Proteins of the nucleus accumbens of female mice after saline self-administration [1-367 of 1469]

Female adult mice pressed a lever for intravenous saline infusions for ten days. They served as the drug-free controls for animals that self-administered cocaine, a stimulant that blocks dopamine reuptake and acts strongly on the nucleus accumbens, the ventral striatal hub of reward circuitry. Accumbens punches were taken 24 hours after the last session. Urea-soluble proteins were then measured by data-independent label-free mass spectrometry.

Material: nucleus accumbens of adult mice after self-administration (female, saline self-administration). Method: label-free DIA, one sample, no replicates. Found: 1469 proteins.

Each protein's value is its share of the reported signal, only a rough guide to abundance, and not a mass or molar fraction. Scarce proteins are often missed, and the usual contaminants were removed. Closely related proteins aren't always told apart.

Rank	Symbol	Name	Share (%)
1	Atp5f1a	ATP synthase F(1) complex subunit alpha, mitochondrial	2.7
2	Mdh2	Malate dehydrogenase, mitochondrial	2.2
3	Dpysl2	Dihydropyrimidinase-related protein 2	2.1
4	Gapdh	Glyceraldehyde-3-phosphate dehydrogenase	2
5	Mbp	Myelin basic protein	1.9
6	Atp5f1b	ATP synthase F(1) complex catalytic subunit beta, mitochondrial	1.8
7	Cltc	Clathrin heavy chain 1	1.5
8	Plp1	Myelin proteolipid protein	1.5
9	H4c1	Histone H4	1.3
10	Pkm	Pyruvate kinase PKM	1.3
11	Actb	Actin, cytoplasmic 1	1.3
12	Ywhaz	14-3-3 protein zeta/delta	1.3
13	H2bc7	Histone H2B type 1-F/J/L	1.3
14	Mdh1	Malate dehydrogenase, cytoplasmic	1.1
15	Stxbp1	Syntaxin-binding protein 1	1.1
16	Eno2	Gamma-enolase	0.99
17	Atp1a3	Sodium/potassium-transporting ATPase subunit alpha-3	0.92
18	Ckb	Creatine kinase B-type	0.9
19	Eno1	Alpha-enolase	0.87
20	Atp1b1	Sodium/potassium-transporting ATPase subunit beta-1	0.86
21	Nsf	Vesicle-fusing ATPase	0.85
22	Sptan1	Spectrin alpha chain, non-erythrocytic 1	0.85
23	Aldoa	Fructose-bisphosphate aldolase A	0.81
24	Hspa8	Heat shock cognate 71 kDa protein	0.78
25	Tpi1	Triosephosphate isomerase	0.74
26	Sptbn1	Spectrin beta chain, non-erythrocytic 1	0.71
27	Tuba4a	Tubulin alpha-4A chain	0.69
28	Got1	Aspartate aminotransferase, cytoplasmic	0.69
29	Aco2	Aconitate hydratase, mitochondrial	0.65
30	Cnp	2',3'-cyclic-nucleotide 3'-phosphodiesterase	0.62
31	Atp6v1b2	V-type proton ATPase subunit B, brain isoform	0.6
32	Pgam1	Phosphoglycerate mutase 1	0.58
33	Vdac1	Non-selective voltage-gated ion channel VDAC1	0.57
34	Prdx5	Peroxiredoxin-5, mitochondrial	0.57
35	Hk1	Hexokinase-1	0.56
36	Dnm1	Dynamin-1	0.55
37	Syn1	Synapsin-1	0.55
38	Crym	Ketimine reductase mu-crystallin	0.55
39	Got2	Aspartate aminotransferase, mitochondrial	0.55
40	Camk2a	Calcium/calmodulin-dependent protein kinase type II subunit alpha	0.51
41	Atp6v0a1	V-type proton ATPase 116 kDa subunit a 1	0.5
42	Cs	Citrate synthase, mitochondrial	0.5
43	Atp5po	ATP synthase peripheral stalk subunit OSCP, mitochondrial	0.5
44	Hspd1	60 kDa heat shock protein, mitochondrial	0.49
45	Gna13	Guanine nucleotide-binding protein subunit alpha-13	0.48
46	Atp1a1	Sodium/potassium-transporting ATPase subunit alpha-1	0.47
47	Atp5f1c	ATP synthase F(1) complex subunit gamma, mitochondrial	0.46
48	Gdi1	Rab GDP dissociation inhibitor alpha	0.45
49	Slc1a2	Excitatory amino acid transporter 2	0.44
50	Hsp90ab1	Heat shock protein HSP 90-beta	0.43
51	Atp6v1a	V-type proton ATPase catalytic subunit A	0.43
52	Gnao1	Guanine nucleotide-binding protein G(o) subunit alpha	0.41
53	Abat	4-aminobutyrate aminotransferase, mitochondrial	0.39
54	Basp1	Brain acid soluble protein 1	0.39
55	Glud1	Glutamate dehydrogenase 1, mitochondrial	0.37
56	Idh3a	Isocitrate dehydrogenase [NAD] subunit alpha, mitochondrial	0.37
57	Thy1	Thy-1 membrane glycoprotein	0.36
58	Gapdhs	Glyceraldehyde-3-phosphate dehydrogenase, testis-specific	0.36
59	Alb	Albumin	0.35
60	Hspe1	10 kDa heat shock protein, mitochondrial	0.34
61	Dpysl3	Dihydropyrimidinase-related protein 3	0.34
62	Ywhag	14-3-3 protein gamma	0.34
63	Actbl2	Beta-actin-like protein 2	0.34
64	Diras2	GTP-binding protein Di-Ras2	0.33
65	Syt1	Synaptotagmin-1	0.33
66	Ppia	Peptidyl-prolyl cis-trans isomerase A	0.33
67	Ppp3ca	Protein phosphatase 3 catalytic subunit alpha	0.32
68	Ywhaq	14-3-3 protein theta	0.32
69	Uqcrc2	Cytochrome b-c1 complex subunit 2, mitochondrial	0.31
70	Uqcrc1	Cytochrome b-c1 complex subunit 1, mitochondrial	0.31
71	Ncdn	Neurochondrin	0.31
72	Ywhae	14-3-3 protein epsilon	0.3
73	Pcp4	Calmodulin regulator protein PCP4	0.3
74	Gpi	Glucose-6-phosphate isomerase	0.3
75	Gnb1	Guanine nucleotide-binding protein G(I)/G(S)/G(T) subunit beta-1	0.3
76	Pgk1	Phosphoglycerate kinase 1	0.3
77	Ckmt1	Creatine kinase U-type, mitochondrial	0.3
78	Hsp90aa1	Heat shock protein HSP 90-alpha	0.29
79	Ldha	L-lactate dehydrogenase A chain	0.29
80	Acta1	Actin, alpha skeletal muscle	0.29
81	Actc1	Actin, alpha cardiac muscle 1	0.29
82	Syn2	Synapsin-2	0.28
83	Ldhb	L-lactate dehydrogenase B chain	0.28
84	Vdac2	Non-selective voltage-gated ion channel VDAC2	0.27
85	Snca	Alpha-synuclein	0.27
86	Ncam1	Neural cell adhesion molecule 1	0.27
87	Tubb3	Tubulin beta-3 chain	0.27
88	Stx1b	Syntaxin-1B	0.27
89	Gnb2	Guanine nucleotide-binding protein G(I)/G(S)/G(T) subunit beta-2	0.27
90	Ckm	Creatine kinase M-type	0.26
91	Vcp	Transitional endoplasmic reticulum ATPase	0.26
92	Dync1h1	Cytoplasmic dynein 1 heavy chain 1	0.26
93	Uba1	Ubiquitin-like modifier-activating enzyme 1	0.26
94	Pebp1	Phosphatidylethanolamine-binding protein 1	0.25
95	Mapt	Microtubule-associated protein tau	0.24
96	Tubal3	Tubulin alpha chain-like 3	0.24
97	Aldoc	Fructose-bisphosphate aldolase C	0.24
98	Atp1a2	Sodium/potassium-transporting ATPase subunit alpha-2	0.23
99	Acot7	Cytosolic acyl coenzyme A thioester hydrolase	0.23
100	Cntn1	Contactin-1	0.23
101	Dld	Dihydrolipoyl dehydrogenase, mitochondrial	0.23
102	Slc25a5	ADP/ATP translocase 2	0.23
103	Crmp1	Dihydropyrimidinase-related protein 1	0.22
104	Ppp1r1b	Protein phosphatase 1 regulatory subunit 1B	0.22
105	Pdhb	Pyruvate dehydrogenase E1 component subunit beta, mitochondrial	0.22
106	Ppp2r1a	Serine/threonine-protein phosphatase 2A 65 kDa regulatory subunit A alpha isoform	0.22
107	Fscn1	Fascin	0.21
108	Vdac3	Non-selective voltage-gated ion channel VDAC3	0.21
109	Tubb4a	Tubulin beta-4A chain	0.21
110	Syp	Synaptophysin	0.21
111	Ina	Alpha-internexin	0.21
112	Sod1	Superoxide dismutase [Cu-Zn]	0.21
113	Sucla2	Succinate--CoA ligase [ADP-forming] subunit beta, mitochondrial	0.2
114	Nefl	Neurofilament light polypeptide	0.2
115	Eno3	Beta-enolase	0.2
116	Cox5a	Cytochrome c oxidase subunit 5A, mitochondrial	0.19
117	Prdx6	Peroxiredoxin-6	0.19
118	Ap2a1	AP-2 complex subunit alpha-1	0.19
119	Tubb5	Tubulin beta-5 chain	0.19
120	Rab3a	Ras-related protein Rab-3A	0.18
121	Atp5f1d	ATP synthase F(1) complex subunit delta, mitochondrial	0.18
122	Glul	Glutamine synthetase	0.18
123	Pacsin1	Protein kinase C and casein kinase substrate in neurons protein 1	0.18
124	Map1a	Microtubule-associated protein 1A	0.18
125	Ndufs1	NADH-ubiquinone oxidoreductase 75 kDa subunit, mitochondrial	0.18
126	Hspa9	Stress-70 protein, mitochondrial	0.18
127	Cfl1	Cofilin-1	0.18
128	Acat1	Acetyl-CoA acetyltransferase, mitochondrial	0.17
129	Ap2a2	AP-2 complex subunit alpha-2	0.17
130	Slc25a4	ADP/ATP translocase 1	0.17
131	Aldh5a1	Succinate-semialdehyde dehydrogenase, mitochondrial	0.17
132	Nefm	Neurofilament medium polypeptide	0.17
133	Rab7a	Ras-related protein Rab-7a	0.16
134	Tnr	Tenascin-R	0.16
135	Ndufs3	NADH dehydrogenase [ubiquinone] iron-sulfur protein 3, mitochondrial	0.16
136	Sncb	Beta-synuclein	0.16
137	Pygb	Glycogen phosphorylase, brain form	0.16
138	Dpysl4	Dihydropyrimidinase-related protein 4	0.15
139	Snap25	Synaptosomal-associated protein 25	0.15
140	Tubb6	Tubulin beta-6 chain	0.15
141	Ap2b1	AP-2 complex subunit beta	0.15
142	Napb	Beta-soluble NSF attachment protein	0.15
143	Tubb2a	Tubulin beta-2A chain	0.15
144	Map2	Microtubule-associated protein 2	0.14
145	Tkt	Transketolase	0.14
146	Pde1b	Dual specificity calcium/calmodulin-dependent 3',5'-cyclic nucleotide phosphodiesterase 1B	0.14
147	Gda	Guanine deaminase	0.14
148	Nptn	Neuroplastin	0.14
149	Add1	Alpha-adducin	0.14
150	Hbb-b1	Hemoglobin subunit beta-1	0.14
151	Map1b	Microtubule-associated protein 1B	0.14
152	Prkar2b	cAMP-dependent protein kinase type II-beta regulatory subunit	0.13
153	Hspa1b	Heat shock 70 kDa protein 1B	0.13
154	Dnm1l	Dynamin-1-like protein	0.13
155	Slc25a3	Solute carrier family 25 member 3	0.13
156	Tppp	Tubulin polymerization-promoting protein	0.13
157	Ran	GTP-binding nuclear protein Ran	0.13
158	Oxct1	Succinyl-CoA:3-ketoacid coenzyme A transferase 1, mitochondrial	0.13
159	Map6	Microtubule-associated protein 6	0.13
160	Septin7	Septin-7	0.13
161	Atp6v1e1	V-type proton ATPase subunit E 1	0.13
162	Sdha	Succinate dehydrogenase [ubiquinone] flavoprotein subunit, mitochondrial	0.12
163	Tufm	Elongation factor Tu, mitochondrial	0.12
164	Usp5	Ubiquitin carboxyl-terminal hydrolase 5	0.12
165	Idh3g	Isocitrate dehydrogenase [NAD] subunit gamma 1, mitochondrial	0.12
166	Eef2	Elongation factor 2	0.12
167	Acot4	Peroxisomal succinyl-coenzyme A thioesterase	0.12
168	Slc1a3	Excitatory amino acid transporter 1	0.12
169	Atp6v0d1	V-type proton ATPase subunit d 1	0.12
170	Pdha1	Pyruvate dehydrogenase E1 component subunit alpha, somatic form, mitochondrial	0.12
171	Tubb4b	Tubulin beta-4B chain	0.12
172	Slc25a12	Electrogenic aspartate/glutamate antiporter SLC25A12, mitochondrial	0.11
173	Pafah1b2	Platelet-activating factor acetylhydrolase IB subunit alpha2	0.11
174	Atp5pb	ATP synthase peripheral stalk subunit b, mitochondrial	0.11
175	Hnrnpk	Heterogeneous nuclear ribonucleoprotein K	0.11
176	Arhgdia	Rho GDP-dissociation inhibitor 1	0.11
177	Septin5	Septin-5	0.11
178	Hnrnpa2b1	Heterogeneous nuclear ribonucleoproteins A2/B1	0.11
179	Cct8	T-complex protein 1 subunit theta	0.11
180	Sv2a	Synaptic vesicle glycoprotein 2A	0.11
181	Ak1	Adenylate kinase isoenzyme 1	0.11
182	Rab35	Ras-related protein Rab-35	0.11
183	Atp1a4	Sodium/potassium-transporting ATPase subunit alpha-4	0.11
184	Tuba1c	Tubulin alpha-1C chain	0.11
185	Cand1	Cullin-associated NEDD8-dissociated protein 1	0.1
186	Atp2b2	Plasma membrane calcium-transporting ATPase 2	0.1
187	Suclg1	Succinate--CoA ligase [ADP/GDP-forming] subunit alpha, mitochondrial	0.1
188	Sirt2	NAD-dependent protein deacetylase sirtuin-2	0.1
189	Ywhab	14-3-3 protein beta/alpha	0.1
190	Cox6b1	Cytochrome c oxidase subunit 6B1	0.1
191	Septin6	Septin-6	0.1
192	Syngr3	Synaptogyrin-3	0.1
193	Slc3a2	Amino acid transporter heavy chain SLC3A2	0.1
194	Prdx2	Peroxiredoxin-2	0.1
195	Ube2n	Ubiquitin-conjugating enzyme E2 N	0.1
196	Cap1	Adenylyl cyclase-associated protein 1	0.098
197	Hspa4	Heat shock 70 kDa protein 4	0.097
198	Ndufa9	NADH dehydrogenase [ubiquinone] 1 alpha subcomplex subunit 9, mitochondrial	0.097
199	Fh	Fumarate hydratase, mitochondrial	0.096
200	Vsnl1	Visinin-like protein 1	0.096
201	Ywhah	14-3-3 protein eta	0.096
202	Wdr1	WD repeat-containing protein 1	0.096
203	Pfn2	Profilin-2	0.096
204	Ptms	Parathymosin	0.095
205	Atp5pd	ATP synthase peripheral stalk subunit d, mitochondrial	0.094
206	Atp6v1h	V-type proton ATPase subunit H	0.094
207	Ndufa4	Cytochrome c oxidase subunit NDUFA4	0.092
208	Stx1a	Syntaxin-1A	0.092
209	Otub1	Ubiquitin thioesterase OTUB1	0.092
210	Eef1a1	Elongation factor 1-alpha 1	0.091
211	Gdi2	Rab GDP dissociation inhibitor beta	0.091
212	Rab33b	Ras-related protein Rab-33B	0.091
213	Rab15	Ras-related protein Rab-15	0.091
214	Ndufv2	NADH dehydrogenase [ubiquinone] flavoprotein 2, mitochondrial	0.091
215	Sh3bgrl3	SH3 domain-binding glutamic acid-rich-like protein 3	0.091
216	Cct3	T-complex protein 1 subunit gamma	0.09
217	Rasl2-9	GTP-binding nuclear protein Ran, testis-specific isoform	0.086
218	Hbb-b2	Hemoglobin subunit beta-2	0.086
219	Akap5	A-kinase anchor protein 5	0.085
220	Sfxn3	Sideroflexin-3	0.085
221	Prdx1	Peroxiredoxin-1	0.084
222	Amph	Amphiphysin	0.084
223	Napg	Gamma-soluble NSF attachment protein	0.084
224	Cycs	Cytochrome c, somatic	0.084
225	Pdia3	Protein disulfide-isomerase A3	0.084
226	Phb1	Prohibitin 1	0.083
227	Hspa12a	Heat shock 70 kDa protein 12A	0.083
228	Synj1	Synaptojanin-1	0.083
229	Rab2a	Ras-related protein Rab-2A	0.083
230	Pdxp	Chronophin	0.082
231	Ndufa10	NADH dehydrogenase [ubiquinone] 1 alpha subcomplex subunit 10, mitochondrial	0.082
232	Rab31	Ras-related protein Rab-31	0.082
233	Syngr1	Synaptogyrin-1	0.081
234	Pcsk1n	ProSAAS	0.081
235	Uchl1	Ubiquitin carboxyl-terminal hydrolase isozyme L1	0.081
236	Scrn1	Secernin-1	0.08
237	Slc12a5	Solute carrier family 12 member 5	0.08
238	Prkcb	Protein kinase C beta type	0.079
239	Bdh1	D-beta-hydroxybutyrate dehydrogenase, mitochondrial	0.079
240	Hspa4l	Heat shock 70 kDa protein 4L	0.077
241	Hspa5	Endoplasmic reticulum chaperone BiP	0.077
242	Uqcrfs1	Cytochrome b-c1 complex subunit Rieske, mitochondrial	0.077
243	Acly	ATP-citrate synthase	0.076
244	Rab3d	Ras-related protein Rab-3D	0.076
245	Pdxk	Pyridoxal kinase	0.075
246	Cct2	T-complex protein 1 subunit beta	0.075
247	Dpysl5	Dihydropyrimidinase-related protein 5	0.074
248	Sh3gl2	Endophilin-A1	0.074
249	Gap43	Neuromodulin	0.074
250	Pfkp	ATP-dependent 6-phosphofructokinase, platelet type	0.073
251	Septin3	Neuronal-specific septin-3	0.073
252	Ank2	Ankyrin-2	0.073
253	Rhoa	Transforming protein RhoA	0.073
254	Atp2b1	Plasma membrane calcium-transporting ATPase 1	0.072
255	Gls	Glutaminase kidney isoform, mitochondrial	0.072
256	Dlat	Dihydrolipoyllysine-residue acetyltransferase component of pyruvate dehydrogenase complex, mitochondrial	0.072
257	H1-0	Histone H1.0	0.072
258	Camk2b	Calcium/calmodulin-dependent protein kinase type II subunit beta	0.072
259	Hkdc1	Hexokinase HKDC1	0.071
260	Hsph1	Heat shock protein 105 kDa	0.071
261	Npepps	Puromycin-sensitive aminopeptidase	0.071
262	Mapk1	Mitogen-activated protein kinase 1	0.071
263	Actn1	Alpha-actinin-1	0.071
264	Pc	Pyruvate carboxylase, mitochondrial	0.07
265	Hbb-y	Hemoglobin subunit epsilon-Y2	0.069
266	Hnrnpd	Heterogeneous nuclear ribonucleoprotein D0	0.069
267	Mtco2	Cytochrome c oxidase subunit 2	0.068
268	Calm1	Calmodulin	0.068
269	Tcp1	T-complex protein 1 subunit alpha	0.068
270	Fasn	Fatty acid synthase	0.068
271	Atp12a	Potassium-transporting ATPase alpha chain 2	0.068
272	Actr2	Actin-related protein 2	0.068
273	Impa1	Inositol monophosphatase 1	0.067
274	Mog	Myelin-oligodendrocyte glycoprotein	0.066
275	Ndufv1	NADH dehydrogenase [ubiquinone] flavoprotein 1, mitochondrial	0.066
276	Hnrnpu	Heterogeneous nuclear ribonucleoprotein U	0.066
277	Ppp2r2a	Serine/threonine-protein phosphatase 2A 55 kDa regulatory subunit B alpha isoform	0.065
278	Epb41l3	Band 4.1-like protein 3	0.065
279	Ogdh	2-oxoglutarate dehydrogenase complex component E1	0.065
280	Rac1	Ras-related C3 botulinum toxin substrate 1	0.064
281	Adcy5	Adenylate cyclase type 5	0.064
282	Myh10	Myosin-10	0.063
283	Hras	GTPase HRas	0.063
284	Ap2m1	AP-2 complex subunit mu	0.063
285	Prkcg	Protein kinase C gamma type	0.063
286	Hpcal4	Hippocalcin-like protein 4	0.062
287	Pfkm	ATP-dependent 6-phosphofructokinase, muscle type	0.062
288	Pfkl	ATP-dependent 6-phosphofructokinase, liver type	0.062
289	Igsf8	Immunoglobulin superfamily member 8	0.062
290	Camk2g	Calcium/calmodulin-dependent protein kinase type II subunit gamma	0.062
291	Atp2a2	Sarcoplasmic/endoplasmic reticulum calcium ATPase 2	0.061
292	Arpc1a	Actin-related protein 2/3 complex subunit 1A	0.061
293	Etfb	Electron transfer flavoprotein subunit beta	0.061
294	Plcb1	1-phosphatidylinositol 4,5-bisphosphate phosphodiesterase beta-1	0.061
295	Gpd2	Glycerol-3-phosphate dehydrogenase, mitochondrial	0.061
296	Dbi	Acyl-CoA-binding protein	0.061
297	H1-1	Histone H1.1	0.06
298	Stmn1	Stathmin	0.06
299	Rab11b	Ras-related protein Rab-11B	0.059
300	Sod2	Superoxide dismutase [Mn], mitochondrial	0.059
301	Myo5a	Unconventional myosin-Va	0.059
302	Tagln3	Transgelin-3	0.059
303	Rab10	Ras-related protein Rab-10	0.058
304	Phb2	Prohibitin-2	0.058
305	Aldh2	Aldehyde dehydrogenase, mitochondrial	0.057
306	Kpnb1	Importin subunit beta-1	0.057
307	Nedd8	Ubiquitin-like protein NEDD8	0.057
308	Lsamp	Limbic system-associated membrane protein	0.057
309	Camkv	CaM kinase-like vesicle-associated protein	0.056
310	Rhob	Rho-related GTP-binding protein RhoB	0.056
311	Capzb	F-actin-capping protein subunit beta	0.056
312	Idh2	Isocitrate dehydrogenase [NADP], mitochondrial	0.056
313	Acot13	Acyl-coenzyme A thioesterase 13	0.055
314	Pura	Transcriptional activator protein Pur-alpha	0.055
315	Ndufa13	NADH dehydrogenase [ubiquinone] 1 alpha subcomplex subunit 13	0.055
316	Pfn1	Profilin-1	0.055
317	Taldo1	Transaldolase	0.054
318	Nipsnap1	Protein NipSnap homolog 1	0.054
319	Park7	Parkinson disease protein 7 homolog	0.054
320	Dlg4	Disks large homolog 4	0.054
321	Qdpr	Dihydropteridine reductase	0.054
322	Prdx3	Thioredoxin-dependent peroxide reductase, mitochondrial	0.053
323	Ap1b1	AP-1 complex subunit beta-1	0.053
324	Capza2	F-actin-capping protein subunit alpha-2	0.053
325	Aak1	AP2-associated protein kinase 1	0.053
326	Mapre3	Microtubule-associated protein RP/EB family member 3	0.052
327	Bin1	Myc box-dependent-interacting protein 1	0.052
328	Cct4	T-complex protein 1 subunit delta	0.052
329	Alcam	CD166 antigen	0.052
330	Rap1a	Ras-related protein Rap-1A	0.052
331	Rps25	Small ribosomal subunit protein eS25	0.052
332	Pcbp1	Poly(rC)-binding protein 1	0.052
333	Nfasc	Neurofascin	0.051
334	Gnb3	Guanine nucleotide-binding protein G(I)/G(S)/G(T) subunit beta-3	0.051
335	Hprt1	Hypoxanthine-guanine phosphoribosyltransferase	0.051
336	Gad2	Glutamate decarboxylase 2	0.051
337	Calb2	Calretinin	0.051
338	Psat1	Phosphoserine aminotransferase	0.051
339	Dmxl2	DmX-like protein 2	0.05
340	Fkbp1a	Peptidyl-prolyl cis-trans isomerase FKBP1A	0.05
341	Cmpk1	UMP-CMP kinase	0.05
342	Arpc5l	Actin-related protein 2/3 complex subunit 5-like protein	0.05
343	Atp5mf	ATP synthase F(0) complex subunit f, mitochondrial	0.049
344	Ppp1ca	Serine/threonine-protein phosphatase PP1-alpha catalytic subunit	0.049
345	Immt	MICOS complex subunit Mic60	0.048
346	Eef1a2	Elongation factor 1-alpha 2	0.048
347	Rpsa	Small ribosomal subunit protein uS2	0.048
348	Actn2	Alpha-actinin-2	0.048
349	Stip1	Stress-induced-phosphoprotein 1	0.048
350	Ptprz1	Receptor-type tyrosine-protein phosphatase zeta	0.047
351	Cltb	Clathrin light chain B	0.047
352	Vat1l	Synaptic vesicle membrane protein VAT-1 homolog-like	0.047
353	Syngap1	Ras/Rap GTPase-activating protein SynGAP	0.047
354	Cct6a	T-complex protein 1 subunit zeta	0.047
355	Slc25a11	Mitochondrial 2-oxoglutarate/malate carrier protein	0.047
356	Phgdh	D-3-phosphoglycerate dehydrogenase	0.046
357	Syt5	Synaptotagmin-5	0.046
358	Psmc5	26S proteasome regulatory subunit 8	0.046
359	Hsp90b1	Endoplasmin	0.046
360	Etfa	Electron transfer flavoprotein subunit alpha, mitochondrial	0.046
361	Atp5me	ATP synthase F(0) complex subunit e, mitochondrial	0.045
362	Ndufb10	NADH dehydrogenase [ubiquinone] 1 beta subcomplex subunit 10	0.045
363	Vamp1	Vesicle-associated membrane protein 1	0.045
364	Cadm2	Cell adhesion molecule 2	0.045
365	Cdc42	Cell division control protein 42 homolog	0.044
366	Tomm70	Mitochondrial import receptor subunit TOM70	0.044
367	Gpm6a	Neuronal membrane glycoprotein M6-a	0.044

Mitochondrial energy metabolism (ATP synthase subunits, malate dehydrogenases, aconitase, citrate synthase) and glycolytic enzymes dominate the top, alongside synaptic machinery such as syntaxin-binding protein 1, NSF, dynamin-1 and synapsin-1. The myelin proteins Mbp, Plp1 and Cnp rank high, consistent with white-matter fibres within and around the punch. Striatum-enriched proteins such as mu-crystallin and the phosphatase STEP (Ptpn5) are also detected.